Proteome of mock-infected human Huh7 hepatoma cells, 24-hour reference for SARS-CoV infection [1-238 of 6451]

The hepatocellular carcinoma cell line Huh7 supports replication of several human coronaviruses. Here cells were mock-infected and collected after 24 hours to serve as the uninfected baseline for SARS-CoV infection. Proteins from whole-cell lysates were measured using TMTpro labelling and fractionated LC-MS/MS.

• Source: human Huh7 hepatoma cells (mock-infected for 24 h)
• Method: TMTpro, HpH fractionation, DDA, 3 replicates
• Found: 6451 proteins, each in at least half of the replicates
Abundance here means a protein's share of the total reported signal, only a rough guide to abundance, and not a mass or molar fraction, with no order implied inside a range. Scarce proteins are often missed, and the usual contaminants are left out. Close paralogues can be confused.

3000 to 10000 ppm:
Symbol	Protein id	Protein
AHNAK	Q09666	Neuroblast differentiation-associated protein AHNAK
EEF2	P13639	Elongation factor 2
ENO1	P06733	Alpha-enolase
FASN	P49327	Fatty acid synthase
GAPDH	P04406	Glyceraldehyde-3-phosphate dehydrogenase
H3-3A	P84243	Histone H3.3
H4C1	P62805	Histone H4
HNRNPU	Q00839	Heterogeneous nuclear ribonucleoprotein U
HSP90B1	P14625	Endoplasmin
HSPA5	P11021	Endoplasmic reticulum chaperone BiP
HSPD1	P10809	60 kDa heat shock protein, mitochondrial
KRT18	P05783	Keratin, type I cytoskeletal 18
NCL	P19338	Nucleolin
P4HB	P07237	Protein disulfide-isomerase
PARP1	P09874	Poly [ADP-ribose] polymerase 1
PDIA3	P30101	Protein disulfide-isomerase A3
PDIA4	P13667	Protein disulfide-isomerase A4
PKM	P14618	Pyruvate kinase PKM
PPIA	P62937	Peptidyl-prolyl cis-trans isomerase A
PRKDC	P78527	DNA-dependent protein kinase catalytic subunit
RRBP1	Q9P2E9	Ribosome-binding protein 1
SPTAN1	Q13813	Spectrin alpha chain, non-erythrocytic 1
SPTBN1	Q01082	Spectrin beta chain, non-erythrocytic 1

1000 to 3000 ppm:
Symbol	Accession	Protein name
AARS1	P49588	Alanine--tRNA ligase, cytoplasmic
ACLY	P53396	ATP-citrate synthase
ACSL4	O60488	Long-chain-fatty-acid--CoA ligase 4
ACTN4	O43707	Alpha-actinin-4
AHCY	P23526	Adenosylhomocysteinase
ALDH18A1	P54886	Delta-1-pyrroline-5-carboxylate synthase
ALDH1A1	P00352	Aldehyde dehydrogenase 1A1
ALDOA	P04075	Fructose-bisphosphate aldolase A
ANXA2	P07355	Annexin A2
ANXA6	P08133	Annexin A6
ATP1A1	P05023	Sodium/potassium-transporting ATPase subunit alpha-1
ATP5F1A	P25705	ATP synthase F(1) complex subunit alpha, mitochondrial
ATP5F1B	P06576	ATP synthase F(1) complex subunit beta, mitochondrial
CALD1	Q05682	Caldesmon
CALR	P27797	Calreticulin
CALU	O43852	Calumenin
CAND1	Q86VP6	Cullin-associated NEDD8-dissociated protein 1
CANX	P27824	Calnexin
CCT2	P78371	T-complex protein 1 subunit beta
CCT3	P49368	T-complex protein 1 subunit gamma
CCT4	P50991	T-complex protein 1 subunit delta
CCT5	P48643	T-complex protein 1 subunit epsilon
CCT8	P50990	T-complex protein 1 subunit theta
CKAP4	Q07065	Cytoskeleton-associated protein 4
CLTC	Q00610	Clathrin heavy chain 1
COPA	P53621	Coatomer subunit alpha
CTSD	P07339	Cathepsin D
DDX21	Q9NR30	Nucleolar RNA helicase 2
DDX3X	O00571	ATP-dependent RNA helicase DDX3X
DHX9	Q08211	ATP-dependent RNA helicase A
DYNC1H1	Q14204	Cytoplasmic dynein 1 heavy chain 1
EEF1A1	P68104	Elongation factor 1-alpha 1
EEF1G	P26641	Elongation factor 1-gamma
EIF3A	Q14152	Eukaryotic translation initiation factor 3 subunit A
EIF4A1	P60842	Eukaryotic initiation factor 4A-I
EIF4G1	Q04637	Eukaryotic translation initiation factor 4 gamma 1
EPRS1	P07814	Bifunctional glutamate/proline--tRNA ligase
FABP1	P07148	Fatty acid-binding protein, liver
FLNA	P21333	Filamin-A
FLNB	O75369	Filamin-B
GANAB	Q14697	Neutral alpha-glucosidase AB
GCN1	Q92616	Stalled ribosome sensor GCN1
GPI	P06744	Glucose-6-phosphate isomerase
GSTP1	P09211	Glutathione S-transferase P
H1-5	P16401	Histone H1.5
HADHA	P40939	Trifunctional enzyme subunit alpha, mitochondrial
HDLBP	Q00341	Vigilin
HMGB1	P09429	High mobility group protein B1
HNRNPA2B1	P22626	Heterogeneous nuclear ribonucleoproteins A2/B1
HNRNPA3	P51991	Heterogeneous nuclear ribonucleoprotein A3
HNRNPC	P07910	Heterogeneous nuclear ribonucleoproteins C1/C2
HNRNPD	Q14103	Heterogeneous nuclear ribonucleoprotein D0
HNRNPK	P61978	Heterogeneous nuclear ribonucleoprotein K
HNRNPL	P14866	Heterogeneous nuclear ribonucleoprotein L
HNRNPM	P52272	Heterogeneous nuclear ribonucleoprotein M
HSD17B4	P51659	Peroxisomal multifunctional enzyme type 2
HSP90AA1	P07900	Heat shock protein HSP 90-alpha
HSP90AB1	P08238	Heat shock protein HSP 90-beta
HSPA4	P34932	Heat shock 70 kDa protein 4
HSPA8	P11142	Heat shock cognate 71 kDa protein
HSPA9	P38646	Stress-70 protein, mitochondrial
HSPE1	P61604	10 kDa heat shock protein, mitochondrial
HYOU1	Q9Y4L1	Hypoxia up-regulated protein 1
IDH1	O75874	Isocitrate dehydrogenase [NADP] cytoplasmic
IGF2BP1	Q9NZI8	Insulin-like growth factor 2 mRNA-binding protein 1
IMMT	Q16891	MICOS complex subunit MIC60
KTN1	Q86UP2	Kinectin
LDHA	P00338	L-lactate dehydrogenase A chain
LMNA	P02545	Prelamin-A/C
LMNB1	P20700	Lamin-B1
LRPAP1	P30533	Alpha-2-macroglobulin receptor-associated protein
LRPPRC	P42704	Leucine-rich PPR motif-containing protein, mitochondrial
MAP4	P27816	Microtubule-associated protein 4
MATR3	P43243	Matrin-3
MKI67	P46013	Proliferation marker protein Ki-67
MTTP	P55157	Microsomal triglyceride transfer protein large subunit
MYH10	P35580	Myosin-10
MYH9	P35579	Myosin-9
NPM1	P06748	Nucleophosmin
PC	P11498	Pyruvate carboxylase, mitochondrial
PDCD6IP	Q8WUM4	Programmed cell death 6-interacting protein
PFN1	P07737	Profilin-1
PGK1	P00558	Phosphoglycerate kinase 1
PLEC	Q15149	Plectin
PPIB	P23284	Peptidyl-prolyl cis-trans isomerase B
PRDX1	Q06830	Peroxiredoxin-1
PRDX3	P30048	Thioredoxin-dependent peroxide reductase, mitochondrial
PRKCSH	P14314	Glucosidase 2 subunit beta
PRPF8	Q6P2Q9	Pre-mRNA-processing-splicing factor 8
PTMA	P06454	Prothymosin alpha
RPL10A	P62906	Large ribosomal subunit protein uL1
RPL15	P61313	Large ribosomal subunit protein eL15
RPL17	P18621	Large ribosomal subunit protein uL22
RPL23A	P62750	Large ribosomal subunit protein uL23
RPL26	P61254	Large ribosomal subunit protein uL24
RPL3	P39023	Large ribosomal subunit protein uL3
RPL5	P46777	Large ribosomal subunit protein uL18
RPL6	Q02878	Large ribosomal subunit protein eL6
RPL7	P18124	Large ribosomal subunit protein uL30
RPN1	P04843	Dolichyl-diphosphooligosaccharide--protein glycosyltransferase subunit 1
RPS19	P39019	Small ribosomal subunit protein eS19
RPS2	P15880	Small ribosomal subunit protein uS5
RPS27A	P62979	Ubiquitin-ribosomal protein eS31 fusion protein
RPS3	P23396	Small ribosomal subunit protein uS3
RPS3A	P61247	Small ribosomal subunit protein eS1
RPS4X	P62701	Small ribosomal subunit protein eS4, X isoform
RPS9	P46781	Small ribosomal subunit protein uS4
SCP2	P22307	Sterol carrier protein 2
SF3B1	O75533	Splicing factor 3B subunit 1
SFPQ	P23246	Splicing factor, proline- and glutamine-rich
SLC25A3	Q00325	Solute carrier family 25 member 3
SNRNP200	O75643	U5 small nuclear ribonucleoprotein 200 kDa helicase
SSB	P05455	Lupus La protein
STIP1	P31948	Stress-induced-phosphoprotein 1
TALDO1	P37837	Transaldolase
TKT	P29401	Transketolase
TLN1	Q9Y490	Talin-1
TOP1	P11387	DNA topoisomerase 1
TPI1	P60174	Triosephosphate isomerase
TPR	P12270	Nucleoprotein TPR
TRIM28	Q13263	Transcription intermediary factor 1-beta
TUFM	P49411	Elongation factor Tu, mitochondrial
VCP	P55072	Transitional endoplasmic reticulum ATPase
VDAC1	P21796	Non-selective voltage-gated ion channel VDAC1
XRCC5	P13010	X-ray repair cross-complementing protein 5
XRCC6	P12956	X-ray repair cross-complementing protein 6
YWHAE	P62258	14-3-3 protein epsilon

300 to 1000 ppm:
Gene	Accession	Protein name
ACADSB	P45954	Short/branched chain specific acyl-CoA dehydrogenase, mitochondrial
ACSL3	O95573	Fatty acid CoA ligase Acsl3
ADAR	P55265	Double-stranded RNA-specific adenosine deaminase
ADH5	P11766	Alcohol dehydrogenase class-3
AIFM1	O95831	Apoptosis-inducing factor 1, mitochondrial
CALM1	P0DP23	Calmodulin-1
CAP1	Q01518	Adenylyl cyclase-associated protein 1
CCT7	Q99832	T-complex protein 1 subunit eta
CKB	P12277	Creatine kinase B-type
COL2A1	P02458	Collagen alpha-1(II) chain
CS	O75390	Citrate synthase, mitochondrial
DDB1	Q16531	DNA damage-binding protein 1
DDOST	P39656	Dolichyl-diphosphooligosaccharide--protein glycosyltransferase 48 kDa subunit
DHX15	O43143	ATP-dependent RNA helicase DHX15
DLD	P09622	Dihydrolipoyl dehydrogenase, mitochondrial
DSP	P15924	Desmoplakin
ECHS1	P30084	Enoyl-CoA hydratase, mitochondrial
EEA1	Q15075	Early endosome antigen 1
EFTUD2	Q15029	116 kDa U5 small nuclear ribonucleoprotein component
ERP29	P30040	Endoplasmic reticulum resident protein 29
ETFB	P38117	Electron transfer flavoprotein subunit beta
FH	P07954	Fumarate hydratase, mitochondrial
FKBP4	Q02790	Peptidyl-prolyl cis-trans isomerase FKBP4
GOLGB1	Q14789	Golgin subfamily B member 1
GOT2	P00505	Aspartate aminotransferase, mitochondrial
GTF2I	P78347	General transcription factor II-I
HSD17B12	Q53GQ0	Very-long-chain 3-oxoacyl-CoA reductase
HSPB1	P04792	Heat shock protein beta-1
IARS1	P41252	Isoleucine--tRNA ligase, cytoplasmic
IARS2	Q9NSE4	Isoleucine--tRNA ligase, mitochondrial
IDH2	P48735	Isocitrate dehydrogenase [NADP], mitochondrial
ILF2	Q12905	Interleukin enhancer-binding factor 2
ILF3	Q12906	Interleukin enhancer-binding factor 3
KPNB1	Q14974	Importin subunit beta-1
LMNB2	Q03252	Lamin-B2
LONP1	P36776	Lon protease homolog, mitochondrial
MCM3	P25205	DNA replication licensing factor MCM3
MCM4	P33991	DNA replication licensing factor MCM4
MCM6	Q14566	DNA replication licensing factor MCM6
MDH2	P40926	Malate dehydrogenase, mitochondrial
MYO1B	O43795	Unconventional myosin-Ib
NASP	P49321	Nuclear autoantigenic sperm protein
NHERF1	O14745	Na(+)/H(+) exchange regulatory cofactor NHE-RF1
NONO	Q15233	Non-POU domain-containing octamer-binding protein
NQO1	P15559	NAD(P)H dehydrogenase [quinone] 1
PA2G4	Q9UQ80	Proliferation-associated protein 2G4
PABPC1	P11940	Polyadenylate-binding protein 1
PGAM1	P18669	Phosphoglycerate mutase 1
PHB2	Q99623	Prohibitin-2
POR	P16435	NADPH--cytochrome P450 reductase
PSMD11	O00231	26S proteasome non-ATPase regulatory subunit 11
PSMD2	Q13200	26S proteasome non-ATPase regulatory subunit 2
PTBP1	P26599	Polypyrimidine tract-binding protein 1
QARS1	P47897	Glutamine--tRNA ligase
RALY	Q9UKM9	RNA-binding protein Raly
RANBP2	P49792	E3 SUMO-protein ligase RanBP2
RPL13	P26373	Large ribosomal subunit protein eL13
RPL13A	P40429	Large ribosomal subunit protein uL13
RPL28	P46779	Large ribosomal subunit protein eL28
RPL4	P36578	Large ribosomal subunit protein uL4
RPL7A	P62424	Large ribosomal subunit protein eL8
RPLP2	P05387	Large ribosomal subunit protein P2
RPS10	P46783	Small ribosomal subunit protein eS10
RPS13	P62277	Small ribosomal subunit protein uS15
RPS16	P62249	Small ribosomal subunit protein uS9
RPS23	P62266	Small ribosomal subunit protein uS12
RPS7	P62081	Small ribosomal subunit protein eS7
SEPTIN9	Q9UHD8	Septin-9
SERBP1	Q8NC51	SERPINE1 mRNA-binding protein 1
SF3B2	Q13435	Splicing factor 3B subunit 2
SF3B3	Q15393	Splicing factor 3B subunit 3
SHMT2	P34897	Serine hydroxymethyltransferase, mitochondrial
SMC1A	Q14683	Structural maintenance of chromosomes protein 1A
SMC3	Q9UQE7	Structural maintenance of chromosomes protein 3
SND1	Q7KZF4	Staphylococcal nuclease domain-containing protein 1
SOD2	P04179	Superoxide dismutase [Mn], mitochondrial
TCP1	P17987	T-complex protein 1 subunit alpha
TFRC	P02786	Transferrin receptor protein 1
TOP2A	P11388	DNA topoisomerase 2-alpha
TPM3	P06753	Tropomyosin alpha-3 chain
TXNDC5	Q8NBS9	Thioredoxin domain-containing protein 5
UBA1	P22314	Ubiquitin-like modifier-activating enzyme 1
UGGT1	Q9NYU2	UDP-glucose:glycoprotein glucosyltransferase 1
UPF1	Q92900	Regulator of nonsense transcripts 1
VARS1	P26640	Valine--tRNA ligase
VDAC2	P45880	Non-selective voltage-gated ion channel VDAC2
VIL1	P09327	Villin-1
WDR1	O75083	WD repeat-containing protein 1

Histone H4, GAPDH, the ER chaperone BiP, nucleolin and spectrins lead the list, a pattern typical of a proliferating cultured cell line. Protein disulfide-isomerases and other ER residents rank highly, in keeping with the secretory activity of hepatoma cells.